# Small-molecule composition of soleus muscle from aged male floxed-control mice (GC-MS)

Soleus muscle was taken from male floxed-control mice aged about 13 to 14 months after a 6-hour fast and profiled by targeted GC-MS of trimethylsilyl derivatives. These animals are the controls for mice lacking estrogen receptor alpha in cardiac myocytes.

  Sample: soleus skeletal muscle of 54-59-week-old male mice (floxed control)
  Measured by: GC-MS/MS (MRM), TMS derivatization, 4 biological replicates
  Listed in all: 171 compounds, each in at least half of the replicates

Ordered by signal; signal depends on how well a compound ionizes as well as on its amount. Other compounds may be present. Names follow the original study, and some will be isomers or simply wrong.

| rank | name |
| --- | --- |
| 1 | Glycine |
| 2 | Valine |
| 3 | Proline |
| 4 | Serine |
| 5 | Creatinine |
| 6 | Urea |
| 7 | Leucine |
| 8 | N-Acetylalanine |
| 9 | Lactic acid |
| 10 | Palmitic acid |
| 11 | Alanine |
| 12 | Glycerol 3-phosphate |
| 13 | Isoleucine |
| 14 | N-Formylmethionine |
| 15 | Nicotinamide |
| 16 | myo-Inositol |
| 17 | Threonine |
| 18 | 4-Hydroxyproline |
| 19 | Glutamine |
| 20 | Lysine |
| 21 | Mannose |
| 22 | Stearic acid |
| 23 | Succinic acid |
| 24 | Pyroglutamic acid |
| 25 | Glycerol |
| 26 | Phenylalanine |
| 27 | Glutamic acid |
| 28 | Ethanolamine |
| 29 | 3-Hydroxybutyric acid |
| 30 | Fumaric acid |
| 31 | Inosine |
| 32 | Asparagine |
| 33 | Tyrosine |
| 34 | beta-Alanine |
| 35 | Oleic acid |
| 36 | Sarcosine |
| 37 | Ornithine |
| 38 | Leucic acid |
| 39 | Hypoxanthine |
| 40 | 3-Phosphoglyceric acid |
| 41 | Cysteine |
| 42 | N-Acetylgalactosamine |
| 43 | Glyceric acid |
| 44 | Threonic acid |
| 45 | Aspartic acid |
| 46 | Benzoic acid |
| 47 | Citric acid |
| 48 | Galactose |
| 49 | 3-Aminoglutaric acid |
| 50 | Linoleic acid |
| 51 | Nonanoic acid |
| 52 | Malic acid |
| 53 | EPA |
| 54 | Glycolic acid |
| 55 | 3-Hydroxyisobutyric acid |
| 56 | Putrescine |
| 57 | Hypotaurine |
| 58 | Adenosine |
| 59 | Arginine |
| 60 | Arachidonic acid |
| 61 | Xanthine |
| 62 | N-Acetylglucosamine |
| 63 | Oxalic acid |
| 64 | Elaidic acid |
| 65 | Adenine |
| 66 | Glutathione |
| 67 | Palmitoleic acid |
| 68 | Cholesterol |
| 69 | Pantothenic acid |
| 70 | Uric acid |
| 71 | Phosphoethanolamine |
| 72 | Histidine |
| 73 | Trehalose |
| 74 | Uracil |
| 75 | GABA |
| 76 | 2-Aminopimelic acid |
| 77 | Docosahexaenoic acid |
| 78 | Isomaltose |
| 79 | Glyceraldehyde |
| 80 | Maltitol |
| 81 | Tryptophan |
| 82 | Methionine |
| 83 | Hydroxypropionic acid |
| 84 | Spermidine |
| 85 | Lactitol |
| 86 | 2-Phosphoglyceric acid |
| 87 | Psicose |
| 88 | Lauric acid |
| 89 | Caprylic acid |
| 90 | Sucrose |
| 91 | Glucose 6-phosphate |
| 92 | Mesaconic acid |
| 93 | Acetoacetic acid |
| 94 | Mannose 6-phosphate |
| 95 | Octopamine |
| 96 | Sorbose |
| 97 | 3-Hydroxyisovaleric acid |
| 98 | 2-Hydroxyisobutyric acid |
| 99 | Capric acid |
| 100 | Dihydrouracil |
| 101 | MG O-18:0 |
| 102 | Xylose |
| 103 | Arabitol |
| 104 | Heptadecanoic acid |
| 105 | Aminoadipic acid |
| 106 | 2-Hydroxybutyric acid |
| 107 | Uridine |
| 108 | Itaconic acid |
| 109 | Pyruvic acid |
| 110 | Dimethylglycine |
| 111 | Cadaverine |
| 112 | 1,5-Anhydrosorbitol |
| 113 | Ribitol |
| 114 | Phosphoenolpyruvic acid |
| 115 | Citramalic acid |
| 116 | Xylitol |
| 117 | Tagatose |
| 118 | Tryptamine |
| 119 | 2-Hydroxyglutaric acid |
| 120 | N-Acetylserine |
| 121 | Galacturonic acid |
| 122 | Histamine |
| 123 | Glutamic acid gamma-methyl ester |
| 124 | Hydroxyphenyllactic acid |
| 125 | N-Acetylglutamine |
| 126 | D-2-Aminobutyric acid |
| 127 | Fructose 1-phosphate |
| 128 | N-Acetylaspartic acid |
| 129 | 4-Hydroxybenzoic acid |
| 130 | Ethylmalonic acid |
| 131 | 2-Glycerophosphoric acid |
| 132 | Glutaric acid |
| 133 | 2-Hydroxy-3-methylbutyric acid |
| 134 | 5-Methoxytryptamine |
| 135 | Fucose |
| 136 | Fructose 6-phosphate |
| 137 | Erythrulose |
| 138 | Oxaloacetic acid |
| 139 | Nicotinic acid |
| 140 | 1-Hexadecanol |
| 141 | Maleic acid |
| 142 | Gluconic acid |
| 143 | Rhamnose |
| 144 | Adipic acid |
| 145 | Thymine |
| 146 | 5-Aminopentanoic acid |
| 147 | Glycyl-glycine |
| 148 | Threitol |
| 149 | Guanine |
| 150 | Azelaic acid |
| 151 | Acetylglycine |
| 152 | Phenyllactic acid |
| 153 | Methylsuccinic acid |
| 154 | Homoserine |
| 155 | Phenylacetic acid |
| 156 | Guanosine |
| 157 | Homocysteine |
| 158 | Isocitric acid |
| 159 | 3-Hydroxyanthranilic acid |
| 160 | Tartaric acid |
| 161 | Allantoin |
| 162 | Xanthosine |
| 163 | cis-Aconitic acid |
| 164 | 4-Hydroxyphenylacetic acid |
| 165 | Cystathionine |
| 166 | 7-Methylguanine |
| 167 | Sedoheptulose 7-phosphate |
| 168 | Dopamine |
| 169 | Kynurenine |
| 170 | Methylmalonic acid |
| 171 | Pimelic acid |

The list is led by the amino acids glycine, valine, proline and serine, together with creatinine, urea and lactate. This fits a muscle with a large free amino acid and creatine pool.